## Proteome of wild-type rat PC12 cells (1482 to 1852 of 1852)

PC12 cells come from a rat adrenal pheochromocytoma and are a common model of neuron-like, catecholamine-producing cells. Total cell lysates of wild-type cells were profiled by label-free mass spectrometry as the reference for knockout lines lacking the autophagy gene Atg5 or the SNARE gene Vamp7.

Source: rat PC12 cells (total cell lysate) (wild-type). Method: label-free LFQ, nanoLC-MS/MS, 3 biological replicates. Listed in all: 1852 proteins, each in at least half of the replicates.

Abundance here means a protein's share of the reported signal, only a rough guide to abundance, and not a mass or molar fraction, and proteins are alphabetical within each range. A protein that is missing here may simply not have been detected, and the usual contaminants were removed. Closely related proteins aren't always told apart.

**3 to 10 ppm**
- Alpha- and gamma-adaptin-binding protein p34 (Aagab) [Q9R0Z7]
- 3-ketoacyl-CoA thiolase A, peroxisomal (Acaa1a/Acaa1b) [P21775]
- Long-chain-fatty-acid--CoA ligase 4 (Acsl4) [O35547]
- Uncharacterized protein C11orf96 homolog (Ag2) [A8IHN8]
- A-kinase anchor protein 8 (Akap8) [Q63014]
- Alpha-ketoglutarate-dependent dioxygenase alkB homolog 3 (Alkbh3) [Q5XIC8]
- RNA demethylase ALKBH5 (Alkbh5) [D3ZKD3]
- Archaemetzincin-2 (Amz2) [Q400C7]
- Ankyrin-3 (Ank3) [O70511]
- AP-3 complex subunit mu-2 (Ap3m2) [P53678]
- Amyloid-beta A4 precursor protein-binding family A member 3 (Apba3) [O70248]
- Amyloid beta precursor protein binding family B member 1 (Apbb1) [P46933]
- Adenomatous polyposis coli protein (Apc) [P70478]
- Amyloid-beta precursor protein (App) [P08592]
- DCC-interacting protein 13-beta (Appl2) [B4F779]
- Rho guanine nucleotide exchange factor 25 (Arhgef25) [Q6P720]
- ADP-ribosylation factor-like protein 6-interacting protein 4 (Arl6ip4) [Q4V8I5]
- Armadillo repeat-containing X-linked protein 3 (Armcx3) [Q5XID7]
- Beta-arrestin-2 (Arrb2) [P29067]
- Argininosuccinate synthase (Ass1) [P09034]
- Autophagy-related protein 101 (Atg101) [Q6AY69]
- Sodium/potassium-transporting ATPase subunit alpha-1 (Atp1a1) [P06685]
- Copper-transporting ATPase 1 (Atp7a) [P70705]
- BBSome complex member BBS2 (Bbs2) [Q99MH9]
- Ribosome biogenesis protein BOP1 (Bop1) [Q562C2]
- Protein BUD31 homolog (Bud31) [O70454]
- Cell adhesion molecule 1 (Cadm1) [Q6AYP5]
- Calcium-binding and coiled-coil domain-containing protein 1 (Calcoco1) [Q66HR5]
- Protein CASC3 (Casc3) [Q8K3X0]
- Caskin-1 (Caskin1) [Q8VHK2]
- Caspase-8 (Casp8) [Q9JHX4]
- E3 ubiquitin-protein ligase CBL-B (Cblb) [Q8K4S7]
- Calicin (Ccin) [Q5XI58]
- Translation initiation factor eIF2 assembly protein (Cdc123) [Q62834]
- Hsp90 co-chaperone Cdc37-like 1 (Cdc37l1) [Q5XIC3]
- Serine/threonine-protein kinase MRCK alpha (Cdc42bpa) [O54874]
- Cyclin-dependent kinase 2 (Cdk2) [Q63699]
- CDKN2A-interacting protein (Cdkn2aip) [Q5U2X0]
- Putative glutathione-specific gamma-glutamylcyclotransferase 2 (Chac2) [Q641Z5]
- Choline kinase alpha (Chka) [Q01134]
- N-chimaerin (Chn1) [P30337]
- 2',3'-cyclic-nucleotide 3'-phosphodiesterase (Cnp) [P13233]
- Collagen alpha-1(I) chain (Col1a1) [P02454]
- Collagen alpha-2(I) chain (Col1a2) [P02466]
- Cleavage and polyadenylation specificity factor subunit 7 (Cpsf7) [Q5XI29]
- Protein cereblon (Crbn) [Q56AP7]
- CREB-regulated transcription coactivator 1 (Crtc1) [Q157S1]
- CREB-regulated transcription coactivator 2 (Crtc2) [Q3LRZ1]
- Quinone oxidoreductase (Cryz) [Q6AYT0]
- Citrate synthase, mitochondrial (Cs) [Q8VHF5]
- Catenin beta-1 (Ctnnb1) [Q9WU82]
- Procathepsin L (Ctsl) [P07154]
- Cullin-7 (Cul7) [D3ZEF4]
- Spliceosome-associated protein CWC15 homolog (Cwc15) [Q5BJP2]
- Cytochrome c, somatic (Cycs) [P62898]
- Ubiquitin carboxyl-terminal hydrolase CYLD (Cyld) [Q66H62]
- Nucleolar RNA helicase 2 (Ddx21) [Q3B8Q1]
- DENN domain-containing protein 5A (Dennd5a) [G3V7Q0]
- H/ACA ribonucleoprotein complex subunit DKC1 (Dkc1) [P40615]
- Dihydrolipoyllysine-residue succinyltransferase component of 2-oxoglutarate dehydrogenase complex, mitochondrial (Dlst) [Q01205]
- Dystrophin (Dmd) [P11530]
- DnaJ homolog subfamily C member 17 (Dnajc17) [D3ZSC8]
- Deoxyhypusine hydroxylase (Dohh) [Q5PPJ4]
- Diphthine--ammonia ligase (Dph6) [Q5M9F5]
- Dual serine/threonine and tyrosine protein kinase (Dstyk) [Q6XUX2]
- Dysbindin (Dtnbp1) [Q5M834]
- Dymeclin (Dym) [B4F766]
- Eukaryotic elongation factor 2 kinase (Eef2k) [P70531]
- Egl nine homolog 1 (Egln1) [P59722]
- Probable RNA-binding protein EIF1AD (Eif1ad) [Q5RKI6]
- ELAV-like protein 2 (Elavl2) [Q8CH84]
- Elongator complex protein 5 (Elp5) [Q6IUP3]
- Ectonucleotide pyrophosphatase/phosphodiesterase family member 5 (Enpp5) [P84039]
- Band 4.1-like protein 1 (Epb41l1) [Q9WTP0]
- Bifunctional epoxide hydrolase 2 (Ephx2) [P80299]
- Epsin-2 (Epn2) [Q9Z1Z3]
- 3'-5' exoribonuclease 1 (Eri1) [Q5FVR4]
- ERO1-like protein alpha (Ero1a) [Q8R4A1]
- ESF1 homolog (Esf1) [Q76MT4]
- Electron transfer flavoprotein-ubiquinone oxidoreductase, mitochondrial (Etfdh) [Q6UPE1]
- Ena/VASP-like protein (Evl) [O08719]
- F-box only protein 6 (Fbxo6) [Q923V4]
- Tyrosine-protein kinase Fer (Fer) [P09760]
- Mitochondrial fission 1 protein (Fis1) [P84817]
- Peptidyl-prolyl cis-trans isomerase FKBP1B (Fkbp1b) [P97534]
- Folliculin (Flcn) [Q76JQ2]
- Galactose-1-phosphate uridylyltransferase (Galt) [P43424]
- GRIP and coiled-coil domain-containing protein 2 (Gcc2) [D3ZZL9]
- GTP cyclohydrolase 1 feedback regulatory protein (Gchfr) [P70552]
- Golgi apparatus protein 1 (Glg1) [Q62638]
- Glutaredoxin-1 (Glrx) [Q9ESH6]
- Glycolipid transfer protein (GLTP) [B0BNM9]
- Guanine nucleotide-binding protein G(i) subunit alpha-2 (Gnai2) [P04897]
- Guanine nucleotide-binding protein G(I)/G(S)/G(T) subunit beta-1 (Gnb1) [P54311]
- Bifunctional UDP-N-acetylglucosamine 2-epimerase/N-acetylmannosamine kinase (Gne) [O35826]
- Golgi phosphoprotein 3-like (Golph3l) [Q66H74]
- GPALPP motifs-containing protein 1 (Gpalpp1) [Q4V893]
- G-protein-signaling modulator 1 (Gpsm1) [Q9R080]
- Transcription initiation factor IIA subunit 1 (Gtf2a1) [O08949]
- GTP-binding protein 4 (Gtpbp4) [Q99P77]
- Histone H2A.J (H2aj/H2ac25) [A9UMV8]
- Heart- and neural crest derivatives-expressed protein 2 (Hand2) [P61295]
- HEAT repeat-containing protein 6 (Heatr6) [A1EC95]
- Beta-hexosaminidase subunit alpha (Hexa) [Q641X3]
- Homeobox protein Hox-C8 (Hoxc8/Hoxb8) [P18866]
- Intraflagellar transport protein 22 homolog (Ift22) [Q5FVJ7]
- Intraflagellar transport protein 46 homolog (Ift46) [Q6AXQ9]
- Intraflagellar transport protein 56 (Ift56) [Q5U2N8]
- Intraflagellar transport protein 81 homolog (Ift81) [P83829]
- Iron-responsive element-binding protein 2 (Ireb2) [Q62751]
- Protein IWS1 homolog (Iws1) [Q3SWT4]
- ER lumen protein-retaining receptor 1 (Kdelr1/Kdelr2) [Q569A6]
- Kinesin light chain 3 (Klc3) [Q68G30]
- Kelch-like protein 22 (Klhl22) [D3ZZC3]
- Lysosome-associated membrane glycoprotein 1 (Lamp1) [P14562]
- Low density lipoprotein receptor adapter protein 1 (Ldlrap1) [D3ZAR1]
- Galectin-3-binding protein (Lgals3bp) [O70513]
- LIM domain-containing protein 2 (Limd2) [Q4KM31]
- Protein lin-7 homolog A (Lin7a) [Q9Z250]
- Protein ERGIC-53 (Lman1) [Q62902]
- Leucine zipper protein 1 (Luzp1) [Q9ESV1]
- Cell growth-regulating nucleolar protein (Lyar) [Q6AYK5]
- ADP-ribose glycohydrolase MACROD1 (Macrod1) [Q8K4G6]
- Repressor of RNA polymerase III transcription MAF1 homolog (Maf1) [Q5XIH0]
- Mitogen-activated protein kinase kinase kinase 7 (Map3k7) [P0C8E4]
- Mitogen-activated protein kinase kinase kinase kinase 3 (Map4k3) [Q924I2]
- Mitogen-activated protein kinase 7 (Mapk7) [P0C865]
- MARCKS-related protein (Marcksl1) [Q9EPH2]
- Serine/threonine-protein kinase MARK2 (Mark2) [O08679]
- Megakaryocyte-associated tyrosine-protein kinase (Matk) [P41243]
- Matrin-3 (Matr3) [P43244]
- Cell surface glycoprotein MUC18 (Mcam) [Q9EPF2]
- Methyltransferase-like 26 (Mettl26) [Q497C3]
- MAP kinase-interacting serine/threonine-protein kinase 1 (Mknk1) [Q4G050]
- Double-strand break repair protein MRE11 (Mre11) [Q9JIM0]
- Myotubularin (Mtm1) [Q6AXQ4]
- Phosphatidylinositol-3,5-bisphosphate 3-phosphatase MTMR3 (Mtmr3) [Q5PQT2]
- Methionine synthase (Mtr) [Q9Z2Q4]
- Methionine synthase reductase (Mtrr) [Q498R1]
- Microtubule-associated tumor suppressor 1 homolog (Mtus1) [Q6IMY1]
- Mevalonate kinase (Mvk) [P17256]
- Myeloid-associated differentiation marker (Myadm) [Q6VBQ5]
- Unconventional myosin-Ic (Myo1c) [Q63355]
- NGFI-A-binding protein 1 (Nab1) [Q62722]
- Glutamine-dependent NAD(+) synthetase (Nadsyn1) [Q812E8]
- Beta-soluble NSF attachment protein (Napb) [P85969]
- Nuclear autoantigenic sperm protein (Nasp) [Q66HD3]
- Arylamine N-acetyltransferase 1 (Nat1/Nat2) [P50297]
- Neurocalcin-delta (Ncald) [Q5PQN0]
- Protein NDRG1 (Ndrg1) [Q6JE36]
- NADH dehydrogenase [ubiquinone] iron-sulfur protein 2, mitochondrial (Ndufs2) [Q641Y2]
- Adaptin ear-binding coat-associated protein 2 (Necap2) [Q6P756]
- Serine/threonine-protein kinase Nek7 (Nek7) [D3ZBE5]
- 60S ribosome subunit biogenesis protein NIP7 homolog (Nip7) [Q9WV50]
- RNA-binding protein NOB1 (Nob1) [Q6VEU1]
- Nucleolar protein 58 (Nop58) [Q9QZ86]
- Oxidized purine nucleoside triphosphate hydrolase (Nudt1) [P53369]
- Nuclear pore complex protein Nup155 (Nup155) [P37199]
- Nucleoporin p58/p45 (Nup58) [P70581]
- Serine/threonine-protein kinase PAK 1 (Pak1) [P35465]
- 2',5'-phosphodiesterase 12 (Pde12) [Q6AXQ5]
- Protein disulfide-isomerase A4 (Pdia4) [P38659]
- PDZ and LIM domain protein 2 (Pdlim2) [Q6AYD6]
- PDZ and LIM domain protein 7 (Pdlim7) [Q9Z1Z9]
- Sister chromatid cohesion protein PDS5 homolog B (Pds5b) [Q6TRW4]
- Peflin (Pef1) [Q641Z8]
- Pescadillo homolog (Pes1) [Q3B8N8]
- Phosphatidylinositol 4-kinase type 2-alpha (Pi4k2a) [Q99M64]
- Phosphatidylinositol 4-kinase beta (Pi4kb) [O08561]
- Phosphatidylinositol 4,5-bisphosphate 3-kinase catalytic subunit alpha isoform (Pik3ca) [A0A0G2K344]
- Phosphatidylinositol 3-kinase regulatory subunit gamma (Pik3r3) [Q63789]
- Phosphatidylinositol 5-phosphate 4-kinase type-2 alpha (Pip4k2a) [Q9R0I8]
- 85/88 kDa calcium-independent phospholipase A2 (Pla2g6) [P97570]
- RNA-binding protein PNO1 (Pno1) [Q6VBQ8]
- DNA-directed RNA polymerase I subunit RPA2 (Polr1b) [O54888]
- DNA-directed RNA polymerase II subunit RPB7 (Polr2g) [P62489]
- DNA-directed RNA polymerase II subunit GRINL1A (Polr2m) [Q91XQ4]
- Liprin-alpha-4 (Ppfia4) [Q91Z80]
- Inositol hexakisphosphate and diphosphoinositol-pentakisphosphate kinase 1 (Ppip5k1) [P0C644]
- Protein phosphatase 1H (Ppm1h) [Q5M821]
- Protein phosphatase 1 regulatory subunit 37 (Ppp1r37) [B2RYF1]
- Serine/threonine-protein phosphatase 2A 55 kDa regulatory subunit B delta isoform (Ppp2r2d) [P56932]
- DNA primase large subunit (Prim2) [O89044]
- Pre-mRNA-splicing factor 18 (Prpf18) [Q9JKB8]
- Protein PRRC2A (Prrc2a) [Q6MG48]
- Protein tyrosine phosphatase type IVA 2 (Ptp4a2) [Q6P9X4]
- Tyrosine-protein phosphatase non-receptor type 2 (Ptpn2) [P35233]
- Receptor-type tyrosine-protein phosphatase-like N (Ptprn) [Q63259]
- 6-pyruvoyl tetrahydrobiopterin synthase (Pts) [P27213]
- Pseudouridylate synthase 1 homolog (Pus1) [Q4KM92]
- Paxillin (Pxn) [Q66H76]
- UPF0235 protein C15orf40 homolog (Q505I4)
- Ras-related protein Rab-18 (Rab18) [Q5EB77]
- Ras-related protein Rab-19 (Rab19) [Q5M7U5]
- Ras-related protein Rab-27A (Rab27a) [P23640]
- Ras-related protein Rab-35 (Rab35) [Q5U316]
- Rab-3A-interacting protein (Rab3ip) [Q62739]
- Ras-related protein Rab-4A (Rab4a) [P05714]
- Prenylated Rab acceptor protein 1 (Rabac1) [O35394]
- Rab GTPase-binding effector protein 2 (Rabep2) [Q62835]
- DNA repair protein RAD50 (Rad50) [Q9JIL8]
- RAF proto-oncogene serine/threonine-protein kinase (Raf1) [P11345]
- RalA-binding protein 1 (Ralbp1) [Q62796]
- Ral GTPase-activating protein subunit alpha-1 (Ralgapa1) [O55007]
- Rap guanine nucleotide exchange factor 2 (Rapgef2) [F1M386]
- Receptor-interacting serine/threonine-protein kinase 3 (Ripk3) [Q9Z2P5]
- Rho family-interacting cell polarization regulator 1 (Ripor1) [Q4FZU8]
- E3 ubiquitin-protein ligase RNF181 (Rnf181) [Q6AXU4]
- E3 ubiquitin-protein ligase RNF187 (Rnf187) [D3Z8N2]
- E3 ubiquitin-protein ligase RING2 (Rnf2) [Q4KLY4]
- E3 ubiquitin-protein ligase RNF34 (Rnf34) [Q6AYH3]
- Ribonuclease P protein subunit p25 (Rpp25) [Q5PPN2]
- Replication termination factor 2 (Rtf2) [Q3T1J8]
- Reticulon-3 (Rtn3) [Q6RJR6]
- Retinoic acid receptor RXR-beta (Rxrb/Rxrg/Rxra) [P49743]
- SR-related and CTD-associated factor 8 (Scaf8) [Q63623]
- Secretogranin-3 (Scg3) [P47868]
- Sodium channel regulatory subunit beta-3 (Scn3b) [Q9JK00]
- UBL fusion protein SDE2 (Sde2) [Q5BJN8]
- SEC14-like protein 2 (Sec14l2) [Q99MS0]
- Vesicle-trafficking protein SEC22b (Sec22b) [Q4KM74]
- Splicing factor 3B subunit 4 (Sf3b4) [Q6AYL5]
- SH3-containing GRB2-like protein 3-interacting protein 1 (Sgip1) [P0DJJ3]
- SH2B adapter protein 1 (Sh2b1) [Q62985]
- NAD-dependent protein deacetylase sirtuin-1 (Sirt1) [A0A0G2JZ79]
- Src kinase-associated phosphoprotein 2 (Skap2) [Q920G0]
- Mothers against decapentaplegic homolog 1 (Smad1) [P97588]
- SWI/SNF-related matrix-associated actin-dependent regulator of chromatin subfamily A member 4 (Smarca4) [Q8K1P7]
- SWI/SNF-related matrix-associated actin-dependent regulator of chromatin subfamily E member 1 (Smarce1) [Q56A18]
- Survival of motor neuron-related-splicing factor 30 (Smndc1) [Q4QQU6]
- Sorting nexin-15 (Snx15) [Q4V896]
- Superoxide dismutase [Mn], mitochondrial (Sod2) [P07895]
- Transcription factor Sp1 (Sp1) [Q01714]
- Proto-oncogene tyrosine-protein kinase Src (Src) [Q9WUD9]
- SLIT-ROBO Rho GTPase-activating protein 2 (Srgap2) [D4A208]
- Serine racemase (Srr) [Q76EQ0]
- Serine/arginine-rich splicing factor 6 (Srsf6) [G3V6S8]
- SCO-spondin (Sspo) [Q700K0]
- Serine/threonine-protein kinase 3 (Stk3) [O54748]
- CST complex subunit STN1 (Stn1) [Q6AYD2]
- Syntaxin-7 (Stx7) [O70257]
- Sulfotransferase 4A1 (Sult4a1) [P63047]
- Synaptogyrin-1 (Syngr1) [Q62876]
- Synaptogyrin-2 (Syngr2) [O54980]
- Synaptotagmin-1 (Syt1) [P21707]
- Testis development-related protein (Tdrp) [Q498E2]
- Testin (Tes) [Q2LAP6]
- Transmembrane 9 superfamily member 2 (Tm9sf2) [Q66HG5]
- Transmembrane emp24 domain-containing protein 2 (Tmed2) [Q63524]
- Transmembrane emp24 domain-containing protein 7 (Tmed7) [D3ZTX0]
- Thymosin beta-4 (Tmsb4x) [P62329]
- DNA topoisomerase 1 (Top1) [Q9WUL0]
- Transformer-2 protein homolog beta (Tra2b) [P62997]
- TNF receptor-associated factor 6 (Traf6) [B5DF45]
- Trafficking protein particle complex subunit 2B (Trappc2b) [D3ZVF4]
- Triple functional domain protein (Trio) [F1M0Z1]
- Pachytene checkpoint protein 2 homolog (Trip13) [Q5XHZ9]
- U5 small nuclear ribonucleoprotein TSSC4 (Tssc4) [Q5XIB1]
- Tetratricopeptide repeat protein 5 (Ttc5) [Q5BK48]
- Ubiquitin-associated domain-containing protein 1 (Ubac1) [Q5XIR9]
- Ubiquitin-like protein 4A (Ubl4a) [B2GV38]
- Ubiquitin carboxyl-terminal hydrolase 11 (Usp11) [Q5D006]
- U3 small nucleolar RNA-associated protein 25 homolog (Utp25) [Q5M9G7]
- Vacuolar protein sorting-associated protein 28 homolog (Vps28) [B5DEN9]
- WW domain-binding protein 11 (Wbp11) [Q5PQQ2]
- WD repeat-containing protein 26 (Wdr26) [F1LTR1]
- WD repeat domain phosphoinositide-interacting protein 4 (Wdr45) [Q5U2Y0]
- ATPase WRNIP1 (Wrnip1) [Q8CG07]
- DNA repair protein XRCC1 (Xrcc1) [Q9ESZ0]
- Xylulose kinase (Xylb) [Q3MIF4]
- AN1-type zinc finger protein 2B (Zfand2b) [Q4KLG9]
- AN1-type zinc finger protein 6 (Zfand6) [Q6DGF4]
- Zinc finger protein 830 (Znf830) [Q3MHS2]

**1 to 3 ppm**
- A-kinase anchor protein 13 (Akap13) [F1M3G7]
- AP-4 complex subunit mu-1 (Ap4m1) [Q2PWT8]
- Arrestin domain-containing protein 1 (Arrdc1) [B0BNL6]
- Biogenesis of lysosome-related organelles complex 1 subunit 5 (Bloc1s5) [B2GV52]
- Calmodulin-regulated spectrin-associated protein 1 (Camsap1) [D3Z8E6]
- Cullin-associated NEDD8-dissociated protein 2 (Cand2) [Q9R0L4]
- Extracellular calcium-sensing receptor (Casr) [P48442]
- Cell division cycle protein 27 homolog (Cdc27) [Q4V8A2]
- Cyclin-dependent kinase 16 (Cdk16) [Q63686]
- Cyclin-dependent kinase 9 (Cdk9) [Q641Z4]
- CUGBP Elav-like family member 1 (Celf1) [Q4QQT3]
- Centrosomal protein of 41 kDa (Cep41) [Q4KM37]
- Calsyntenin-1 (Clstn1) [Q6Q0N0]
- CCR4-NOT transcription complex subunit 9 (Cnot9) [Q5PQL2]
- Disks large homolog 1 (Dlg1) [Q62696]
- Dynein axonemal heavy chain 5 (Dnah5) [M0R8U1]
- Docking protein 1 (Dok1) [Q4QQV2]
- Dihydropyrimidine dehydrogenase [NADP(+)] (Dpyd) [O89000]
- Oxaloacetate tautomerase FAHD1, mitochondrial (Fahd1) [Q6AYQ8]
- Protein FAM118B (Fam118b) [Q4QQT2]
- F-box/LRR-repeat protein 16 (Fbxl16) [Q5MJ12]
- F-box/SPRY domain-containing protein 1 (Fbxo45) [P0CH38]
- Forkhead box protein O1 (Foxo1) [G3V7R4]
- Galactose mutarotase (Galm) [Q66HG4]
- Geranylgeranyl pyrophosphate synthase (Ggps1) [Q6F596]
- Guanine nucleotide-binding protein G(o) subunit alpha (Gnao1) [P59215]
- Glycerol-3-phosphate acyltransferase 3 (Gpat3) [Q4V8J4]
- Growth factor receptor-bound protein 7 (Grb7) [Q9QZC5]
- Maleylacetoacetate isomerase (Gstz1) [P57113]
- Polyamine deacetylase HDAC10 (Hdac10) [Q569C4]
- 3-hydroxyisobutyryl-CoA hydrolase, mitochondrial (Hibch) [Q5XIE6]
- Adenosine 5'-monophosphoramidase HINT3 (Hint3) [Q8K3P7]
- Heterochromatin protein 1-binding protein 3 (Hp1bp3) [Q6P747]
- Peroxisomal multifunctional enzyme type 2 (Hsd17b4) [P97852]
- Intraflagellar transport protein 70B (Ift70b) [B2RYD6]
- T-cell immunomodulatory protein (Itfg1) [Q8R4E1]
- Junction plakoglobin (Jup) [Q6P0K8]
- Core histone macro-H2A.1 (Macroh2a1) [Q02874]
- Mitogen-activated protein kinase 13 (Mapk13) [Q9WTY9]
- DNA helicase MCM9 (Mcm9) [F1M5F3]
- Methylated-DNA--protein-cysteine methyltransferase (Mgmt) [P24528]
- Target of rapamycin complex subunit LST8 (Mlst8) [Q9Z2K5]
- Myeloid differentiation primary response protein MyD88 (Myd88) [Q6Y1S1]
- NF-kappa-B inhibitor beta (Nfkbib) [Q9JIA3]
- Nuclear transcription factor Y subunit gamma (Nfyc) [Q62725]
- Na(+)/H(+) exchange regulatory cofactor NHE-RF2 (Nherf2) [Q920G2]
- Nucleolar and coiled-body phosphoprotein 1 (Nolc1) [P41777]
- P2R1A-PPP2R2A-interacting phosphatase regulator 1 (Pabir1) [Q6AYT4]
- Platelet-activating factor acetylhydrolase 2, cytoplasmic (Pafah2) [P83006]
- Partitioning defective 3 homolog (Pard3) [Q9Z340]
- Phosducin-like protein (Pdcl) [Q63737]
- PEX5-related protein (Pex5l) [Q925N3]
- 6-phosphofructo-2-kinase/fructose-2,6-bisphosphatase 3 (Pfkfb3) [O35552]
- PHD finger protein 10 (Phf10) [Q4V7A6]
- Phytanoyl-CoA dioxygenase, peroxisomal (Phyh) [P57093]
- Protein phosphatase 1 regulatory subunit 14C (Ppp1r14c) [Q8R4R9]
- Ras-related protein Rab-8B (Rab8b) [P70550]
- Ras-related protein Ral-B (Ralb) [P36860]
- Ral GTPase-activating protein subunit alpha-2 (Ralgapa2) [P86411]
- RING finger protein 141 (Rnf141) [Q6IV57]
- RNA-binding protein with serine-rich domain 1 (Rnps1) [Q6AYK1]
- Reticulon-1 (Rtn1) [Q64548]
- Scaffold attachment factor B1 (Safb) [O88453]
- U4/U6.U5 tri-snRNP-associated protein 1 (Sart1) [Q5XIW8]
- Monocarboxylate transporter 1 (Slc16a1) [P53987]
- Amino acid transporter heavy chain SLC3A2 (Slc3a2) [Q794F9]
- Nonsense-mediated mRNA decay factor SMG9 (Smg9) [Q5PQS6]
- Suppressor of cytokine signaling 2 (Socs2) [O88582]
- Kinetochore protein Spc25 (Spc25) [Q5M856]
- Stathmin-3 (Stmn3) [Q9JHU6]
- Syntaxin-6 (Stx6) [Q63635]
- Protein TANC1 (Tanc1) [Q6F6B3]
- Transcobalamin-2 (Tcn2) [Q9R0D6]
- AP-4 complex accessory subunit Tepsin (Tepsin) [G3V8Y7]
- Telomeric repeat-binding factor 2-interacting protein 1 (Terf2ip) [Q5EAN7]
- Tripeptidyl-peptidase 1 (Tpp1) [Q9EQV6]
- Tripartite motif-containing protein 26 (Trim26) [P62603]
- Tripartite motif-containing protein 44 (Trim44) [Q6QA27]
- Serine/threonine-protein kinase ULK3 (Ulk3) [D3ZHP7]
- Vesicle-associated membrane protein-associated protein A (Vapa) [Q9Z270]
- Vesicle transport through interaction with t-SNAREs homolog 1B (Vti1b) [P58200]
- WD repeat-containing protein 35 (Wdr35) [A6N6J5]
- WD repeat-containing protein 70 (Wdr70) [Q5EB92]
- Threonylcarbamoyl-AMP synthase (Yrdc) [Q499R4]
- Zinc finger CCCH domain-containing protein 14 (Zc3h14) [Q7TMD5]
- Zinc finger CCCH-type antiviral protein 1 (Zc3hav1) [Q8K3Y6]
- Centromere/kinetochore protein zw10 homolog (Zw10) [Q4V8C2]

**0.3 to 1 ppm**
- Acetyl-CoA acetyltransferase, mitochondrial (Acat1) [P17764]
- ATP synthase F(1) complex subunit delta, mitochondrial (Atp5f1d) [P35434]
- Protein bassoon (Bsn) [O88778]
- Caspase-6 (Casp6) [O35397]
- HAUS augmin-like complex subunit 8 (Haus8) [Q5BK57]
- Kelch domain-containing protein 10 (Klhdc10) [Q5U3Y0]
- E3 ubiquitin-protein ligase RNF138 (Rnf138) [Q99PD2]
- SNARE-associated protein Snapin (Snapin) [P60192]
- Synaptic vesicle glycoprotein 2A (Sv2a) [Q02563]
- E3 ubiquitin-protein ligase XIAP (Xiap) [Q9R0I6]

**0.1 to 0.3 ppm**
- MAGUK p55 subfamily member 2 (Mpp2) [D3ZAA9]